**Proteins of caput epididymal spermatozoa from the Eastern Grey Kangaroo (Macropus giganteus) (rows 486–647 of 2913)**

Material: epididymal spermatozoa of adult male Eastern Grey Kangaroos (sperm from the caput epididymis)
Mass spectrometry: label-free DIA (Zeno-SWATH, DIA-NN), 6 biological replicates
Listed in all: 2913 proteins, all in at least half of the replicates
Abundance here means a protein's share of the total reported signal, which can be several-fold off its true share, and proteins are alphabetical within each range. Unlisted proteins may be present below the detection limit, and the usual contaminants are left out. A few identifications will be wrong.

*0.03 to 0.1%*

| gene name | accession | protein name | matched species |
| --- | --- | --- | --- |
| ACSL1 | A0A4X2KFR4 | Long-chain-fatty-acid--CoA ligase | Vombatus ursinus |
| ACTA1 | A0A6P5LDM6 | Actin, alpha skeletal muscle | Phascolarctos cinereus |
| ATP1B3 | A0A4X2KQY9 | Sodium/potassium-transporting ATPase subunit beta | Vombatus ursinus |
| ATP5MK | A0A4X2JP13 | ATP synthase membrane subunit DAPIT | Vombatus ursinus |
| C1QBP | A0A4X2MF69 | Complement component 1 Q subcomponent-binding protein, mitochondrial | Vombatus ursinus |
| CAP1 | A0A4X2JSE6 | Adenylyl cyclase-associated protein | Vombatus ursinus |
| CMPK1 | A0A4X2LLT1 | UMP-CMP kinase | Vombatus ursinus |
| CMPK2 | A0A4X2KW34 | UMP-CMP kinase 2, mitochondrial | Vombatus ursinus |
| COPA | A0A6P5JPB8 | Coatomer subunit alpha | Phascolarctos cinereus |
| COPZ1 | A0A6P5IIR8 | Coatomer subunit zeta | Phascolarctos cinereus |
| ENTPD2 | A0A4X2K837 | Ectonucleoside triphosphate diphosphohydrolase 2 | Vombatus ursinus |
| ERP29 | A0A4X2K3L7 | Endoplasmic reticulum resident protein 29 | Vombatus ursinus |
| FDX2 | A0A4X2MDF7 | Ferredoxin-2, mitochondrial | Vombatus ursinus |
| FKBP4 | A0A4X2KLW8 | peptidylprolyl isomerase | Vombatus ursinus |
| GANAB | A0A6P5IPP6 | Neutral alpha-glucosidase AB | Phascolarctos cinereus |
| GLDC | A0A4X2KGG4 | Glycine cleavage system P protein | Vombatus ursinus |
| GLS | A0A6P5KXA9 | glutaminase | Phascolarctos cinereus |
| GNAI3 | A0A6P5LIK5 | Guanine nucleotide-binding protein G(K) subunit alpha isoform X1 | Phascolarctos cinereus |
| GNB2 | A0A4X2JUN5 | G protein subunit beta 2 | Vombatus ursinus |
| HM13 | A0A6P5KL20 | LOW QUALITY PROTEIN: minor histocompatibility antigen H13 | Phascolarctos cinereus |
| HNRNPA2B1 | A0A6P5KTB9 | Heterogeneous nuclear ribonucleoproteins A2/B1 | Phascolarctos cinereus |
| HSD17B12 | A0A4X2KYB2 | Very-long-chain 3-oxoacyl-CoA reductase | Vombatus ursinus |
| HSDL2 | A0A6P5JAG8 | Hydroxysteroid dehydrogenase-like protein 2 | Phascolarctos cinereus |
| IPO5 | A0A6P5ICF7 | Importin-5 | Phascolarctos cinereus |
| LOC110208039 | A0A6P5K946 | NADH dehydrogenase [ubiquinone] 1 beta subcomplex subunit 11, mitochondrial | Phascolarctos cinereus |
| LOC114033825 | A0A4X2KYH6 | Armadillo repeat containing 12 | Vombatus ursinus |
| LOC114040472 | A0A4X2M6I2 | Hormone-sensitive lipase | Vombatus ursinus |
| LOC114047010 | A0A4X2LHU9 | Gelsolin | Vombatus ursinus |
| LPCAT3 | A0A4X2K0H8 | Lysophospholipid acyltransferase 5 | Vombatus ursinus |
| MAN1A1 | A0A4X2M9Q6 | alpha-1,2-Mannosidase | Vombatus ursinus |
| MYH11 | A0A4X2KHN9 | Myosin-11 | Vombatus ursinus |
| NDUFAF2 | A0A4X2M133 | NADH:ubiquinone oxidoreductase complex assembly factor 2 | Vombatus ursinus |
| NDUFB7 | A0A6P5JN47 | NADH dehydrogenase [ubiquinone] 1 beta subcomplex subunit 7 | Phascolarctos cinereus |
| PGD | A0A6P5JFG1 | 6-phosphogluconate dehydrogenase, decarboxylating | Phascolarctos cinereus |
| PGD | A0A4X2M5E5 | 6-phosphogluconate dehydrogenase, decarboxylating | Vombatus ursinus |
| PRPF19 | A0A4X2JXK4 | Pre-mRNA-processing factor 19 | Vombatus ursinus |
| PSMA2 | A0A6P5INA5 | Proteasome subunit alpha type | Phascolarctos cinereus |
| RAP1A | A0A4X2KMU8 | small monomeric GTPase | Vombatus ursinus |
| RARS | A0A6P5KWS3 | Arginine--tRNA ligase, cytoplasmic | Phascolarctos cinereus |
| RPL4 | A0A4X2LP87 | Large ribosomal subunit protein uL4 | Vombatus ursinus |
| RPS12 | A0A6P5KB91 | 40S ribosomal protein S12 | Phascolarctos cinereus |
| RPS16 | A0A6P5JHX1 | Small ribosomal subunit protein uS9 | Phascolarctos cinereus |
| SCP2 | A0A4X2LJX5 | Sterol carrier protein 2 | Vombatus ursinus |
| SEC61A1 | A0A4X2L9A8 | SEC61 translocon subunit alpha 1 | Vombatus ursinus |
| SSR1 | A0A6P5MBI9 | Translocon-associated protein subunit alpha | Phascolarctos cinereus |
| SYVN1 | A0A4X2K173 | E3 ubiquitin-protein ligase synoviolin | Vombatus ursinus |
| TEKT2 | A0A6P5K287 | Tektin | Phascolarctos cinereus |
| UCHL3 | A0A6P5KQX9 | Ubiquitin carboxyl-terminal hydrolase | Phascolarctos cinereus |
| YWHAG | A0A4X2K4R7 | Tyrosine 3-monooxygenase/tryptophan 5-monooxygenase activation protein gamma | Vombatus ursinus |

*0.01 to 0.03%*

| symbol | accession | name | organism |
| --- | --- | --- | --- |
| A0A4X2LEP0 | A0A4X2LEP0 | ATP synthase F(0) complex subunit e, mitochondrial | Vombatus ursinus |
| ACSM3 | A0A6P5IG42 | medium-chain acyl-CoA ligase | Phascolarctos cinereus |
| ACTR3 | A0A4X2KD16 | Actin related protein 3 | Vombatus ursinus |
| AIFM1 | A0A4X2JVF0 | Apoptosis-inducing factor 1, mitochondrial | Vombatus ursinus |
| AK4 | A0A4X2LBC3 | Adenylate kinase 4, mitochondrial | Vombatus ursinus |
| AKR1B1 | A0A4X2L6R5 | aldose reductase | Vombatus ursinus |
| ANXA5 | A0A6P5LZT2 | Annexin | Phascolarctos cinereus |
| APMAP | A0A4X2LGC1 | Adipocyte plasma membrane-associated protein | Vombatus ursinus |
| ARHGDIA | A0A4X2KPF1 | Rho GDP-dissociation inhibitor 1 | Vombatus ursinus |
| ARL1 | A0A6P5JYU3 | ADP-ribosylation factor-like protein 1 | Phascolarctos cinereus |
| ARPC4 | A0A4X2KZ86 | Actin-related protein 2/3 complex subunit 4 | Vombatus ursinus |
| ATP5PD | A0A4X2L3M6 | ATP synthase peripheral stalk subunit d, mitochondrial | Vombatus ursinus |
| AUH | A0A6P5JMT8 | Methylglutaconyl-CoA hydratase, mitochondrial | Phascolarctos cinereus |
| BLVRB | A0A4X2LXL6 | Biliverdin reductase B | Vombatus ursinus |
| C3 | A0A4X2M259 | Complement C3 | Vombatus ursinus |
| CA5B | A0A4X2LZU0 | Carbonic anhydrase | Vombatus ursinus |
| CAPZB | A0A6P5J694 | F-actin-capping protein subunit beta | Phascolarctos cinereus |
| CCT6B | A0A6P5LX92 | T-complex protein 1 subunit zeta-2 isoform X1 | Phascolarctos cinereus |
| CDK16 | A0A4X2KRU2 | cyclin-dependent kinase | Vombatus ursinus |
| CLIC1 | A0A6P5J767 | Chloride intracellular channel protein | Phascolarctos cinereus |
| CLTA | A0A6P5LVG1 | Clathrin light chain | Phascolarctos cinereus |
| COL1A1 | A0A4X2KF99 | Collagen type I alpha 1 chain | Vombatus ursinus |
| CRYZ | A0A4X2KYY0 | Crystallin zeta | Vombatus ursinus |
| CSNK2A1 | A0A6P5KL19 | Casein kinase II subunit alpha | Phascolarctos cinereus |
| CSNK2B | A0A4X2K199 | Casein kinase II subunit beta | Vombatus ursinus |
| CTNNB1 | A0A6P5KEL1 | LOW QUALITY PROTEIN: catenin beta-1 | Phascolarctos cinereus |
| CUL3 | A0A4X2KHC6 | Cullin-3 | Vombatus ursinus |
| DNAH17 | A0A6P5ISU7 | Dynein axonemal heavy chain 17 | Phascolarctos cinereus |
| DNAH3 | A0A6P5IIT9 | Dynein axonemal heavy chain 3 | Phascolarctos cinereus |
| DNAH6 | A0A6P5IVW5 | Dynein heavy chain 6, axonemal | Phascolarctos cinereus |
| DYNC1H1 | A0A4X2K5T3 | Cytoplasmic dynein 1 heavy chain 1 | Vombatus ursinus |
| EEF1B2 | A0A6P5JBG6 | Elongation factor 1-beta | Phascolarctos cinereus |
| EFHC2 | A0A4X2K3M1 | EF-hand domain-containing family member C2 | Vombatus ursinus |
| EIF2S1 | A0A4X2LYM1 | Eukaryotic translation initiation factor 2 subunit 1 | Vombatus ursinus |
| EIF4A2 | A0A4X2KY97 | RNA helicase | Vombatus ursinus |
| EIF4A3 | A0A4X2KS98 | Eukaryotic initiation factor 4A-III | Vombatus ursinus |
| ENO3 | A0A6P5IU86 | Beta-enolase | Phascolarctos cinereus |
| ETHE1 | A0A4X2KR42 | Persulfide dioxygenase ETHE1, mitochondrial | Vombatus ursinus |
| FHL5 | A0A4X2KI24 | Four and a half LIM domains 5 | Vombatus ursinus |
| FIS1 | A0A4X2JWP8 | Mitochondrial fission 1 protein | Vombatus ursinus |
| FLNA | A0A6P5JAX7 | Filamin-A isoform X1 | Phascolarctos cinereus |
| GCAT | A0A6P5JV52 | 2-amino-3-ketobutyrate coenzyme A ligase, mitochondrial | Phascolarctos cinereus |
| GPD2 | A0A6P5LPW7 | Glycerol-3-phosphate dehydrogenase | Phascolarctos cinereus |
| HARS | A0A6P5LUH2 | Histidine--tRNA ligase, cytoplasmic | Phascolarctos cinereus |
| HIBCH | A0A4X2LQ48 | 3-hydroxyisobutyryl-CoA hydrolase | Vombatus ursinus |
| HNRNPK | A0A6P5INJ8 | Heterogeneous nuclear ribonucleoprotein K | Phascolarctos cinereus |
| HSD17B11 | A0A6P5KEM1 | Estradiol 17-beta-dehydrogenase 11 | Phascolarctos cinereus |
| HUWE1 | A0A4X2LXB8 | HECT, UBA and WWE domain containing E3 ubiquitin protein ligase 1 | Vombatus ursinus |
| IARS2 | A0A6P5JW10 | Isoleucine--tRNA ligase, mitochondrial | Phascolarctos cinereus |
| IQGAP1 | A0A4X2LHM3 | IQ motif containing GTPase activating protein 1 | Vombatus ursinus |
| LOC110193384 | A0A6P5IQ98 | Cilia- and flagella-associated protein 97 | Phascolarctos cinereus |
| LOC110199627 | A0A6P5J771 | phosphopyruvate hydratase | Phascolarctos cinereus |
| LOC110200706 | A0A6P5JBW9 | Glycine N-acyltransferase-like protein | Phascolarctos cinereus |
| LOC110202688 | A0A6P5JK11 | Melanoma-associated antigen F1-like | Phascolarctos cinereus |
| LOC110206774 | A0A6P5K3R1 | Pyruvate dehydrogenase E1 component subunit alpha | Phascolarctos cinereus |
| LOC110207990 | A0A6P5K7L8 | Large ribosomal subunit protein uL22 | Phascolarctos cinereus |
| LOC110209480 | A0A6P5KF59 | Glutathione S-transferase omega | Phascolarctos cinereus |
| LOC110210385 | A0A6P5KKJ9 | Dipeptidase | Phascolarctos cinereus |
| LOC114030686 | A0A4X2L7H0 | NADH dehydrogenase [ubiquinone] 1 beta subcomplex subunit 9 | Vombatus ursinus |
| LOC114047089 | A0A4X2KNQ0 | NADH dehydrogenase [ubiquinone] 1 alpha subcomplex subunit 8 | Vombatus ursinus |
| ME1 | A0A6P5IU18 | Malic enzyme | Phascolarctos cinereus |
| MYL9 | A0A4X2LTZ7 | Myosin light chain 9 | Vombatus ursinus |
| NADSYN1 | A0A6P5J686 | Glutamine-dependent NAD(+) synthetase | Phascolarctos cinereus |
| NDUFA2 | A0A4X2LFE4 | NADH dehydrogenase [ubiquinone] 1 alpha subcomplex subunit 2 | Vombatus ursinus |
| NDUFA9 | A0A4X2KKC7 | NADH dehydrogenase [ubiquinone] 1 alpha subcomplex subunit 9, mitochondrial | Vombatus ursinus |
| NDUFAB1 | A0A4X2LFX8 | Acyl carrier protein | Vombatus ursinus |
| NDUFS7 | A0A4X2LJQ6 | NADH dehydrogenase [ubiquinone] iron-sulfur protein 7, mitochondrial | Vombatus ursinus |
| NDUFV2 | A0A6P5K6X8 | NADH dehydrogenase [ubiquinone] flavoprotein 2, mitochondrial | Phascolarctos cinereus |
| NEDD8 | A0A4X2M0C3 | Ubiquitin-like protein NEDD8 | Vombatus ursinus |
| NENF | A0A4X2KZW3 | Neudesin | Vombatus ursinus |
| NHERF1 | A0A4X2L112 | Na(+)/H(+) exchange regulatory cofactor NHE-RF | Vombatus ursinus |
| NSDHL | A0A6P5J993 | Sterol-4-alpha-carboxylate 3-dehydrogenase, decarboxylating | Phascolarctos cinereus |
| ODF3 | A0A6P5JR57 | Outer dense fiber protein 3 | Phascolarctos cinereus |
| PAFAH1B1 | A0A4X2KDI0 | Platelet-activating factor acetylhydrolase IB subunit alpha | Vombatus ursinus |
| PC | A0A6P5INB6 | Pyruvate carboxylase | Phascolarctos cinereus |
| PCCB | A0A6P5KAD5 | Propionyl-CoA carboxylase beta chain, mitochondrial | Phascolarctos cinereus |
| PDPR | A0A4X2M981 | Pyruvate dehydrogenase phosphatase regulatory subunit, mitochondrial | Vombatus ursinus |
| PPP3R1 | A0A4X2L467 | Protein phosphatase 3 regulatory subunit B, alpha | Vombatus ursinus |
| PSMB4 | A0A6P5LUL2 | Proteasome subunit beta | Phascolarctos cinereus |
| PSMD6 | A0A6P5JKX6 | 26S proteasome non-ATPase regulatory subunit 6 | Phascolarctos cinereus |
| PSMD8 | A0A4X2LSQ5 | 26S proteasome non-ATPase regulatory subunit 8 | Vombatus ursinus |
| PSME1 | A0A6P5IQ24 | Proteasome activator complex subunit 1 | Phascolarctos cinereus |
| RAB7A | A0A4X2LCJ4 | Ras-related protein Rab-7a | Vombatus ursinus |
| ROMO1 | A0A4X2LSB2 | Reactive oxygen species modulator 1 | Vombatus ursinus |
| RPL11 | A0A4X2LXL3 | Large ribosomal subunit protein uL5 | Vombatus ursinus |
| RPL14 | A0A6P5KWK0 | Large ribosomal subunit protein eL14 | Phascolarctos cinereus |
| RPL19 | A0A4X2KFV6 | Ribosomal protein L19 | Vombatus ursinus |
| RPL22 | A0A6P5JIB1 | Large ribosomal subunit protein eL22 | Phascolarctos cinereus |
| RPL23A | A0A6P5IJP7 | Large ribosomal subunit protein uL23 | Phascolarctos cinereus |
| RPL31 | A0A6P5KYP6 | Large ribosomal subunit protein eL31 | Phascolarctos cinereus |
| RPL35A | A0A6P5KA45 | Large ribosomal subunit protein eL33 | Phascolarctos cinereus |
| RPL36 | A0A4X2M2X9 | 60S ribosomal protein L36 | Vombatus ursinus |
| RPS15 | A0A6P5M1B4 | 40S ribosomal protein S15 | Phascolarctos cinereus |
| RPS3A | A0A4X2KZP7 | Small ribosomal subunit protein eS1 | Vombatus ursinus |
| RSPH9 | A0A6P5JMX0 | Radial spoke head protein 9 homolog | Phascolarctos cinereus |
| RTN3 | A0A4X2KCS1 | Reticulon | Vombatus ursinus |
| S100A10 | A0A6P5LVK7 | Protein S100-A10 | Phascolarctos cinereus |
| SEPT7 | A0A6P5IN36 | Septin | Phascolarctos cinereus |
| SFPQ | A0A4X2K751 | Splicing factor proline and glutamine rich | Vombatus ursinus |
| SFXN1 | A0A4X2JML9 | Sidoreflexin | Vombatus ursinus |
| SLC25A20 | A0A6P5LGB4 | Mitochondrial carnitine/acylcarnitine carrier protein | Phascolarctos cinereus |
| SLC25A4 | A0A4X2KA74 | ADP/ATP translocase | Vombatus ursinus |
| SND1 | A0A6P5LQ20 | Staphylococcal nuclease domain-containing protein | Phascolarctos cinereus |
| TECR | A0A6P5JQI9 | Very-long-chain enoyl-CoA reductase | Phascolarctos cinereus |
| TMED6 | A0A6P5KIB1 | Transmembrane emp24 domain-containing protein 6 | Phascolarctos cinereus |
| TSG101 | A0A4X2JQS6 | Tumor susceptibility 101 | Vombatus ursinus |
| TSTA3 | A0A6P5KY95 | GDP-L-fucose synthase | Phascolarctos cinereus |
| TUFM | A0A6P5LY49 | Elongation factor Tu | Phascolarctos cinereus |
| UBE2D2 | A0A6P5LX46 | E2 ubiquitin-conjugating enzyme | Phascolarctos cinereus |
| UBE2M | A0A4X2L450 | NEDD8-conjugating enzyme UBC12 | Vombatus ursinus |
| USP7 | A0A4X2KKU8 | Ubiquitin carboxyl-terminal hydrolase 7 | Vombatus ursinus |
| VCL | A0A4X2LA29 | Vinculin | Vombatus ursinus |
| WARS1 | A0A4X2K3X8 | Tryptophan--tRNA ligase, cytoplasmic | Vombatus ursinus |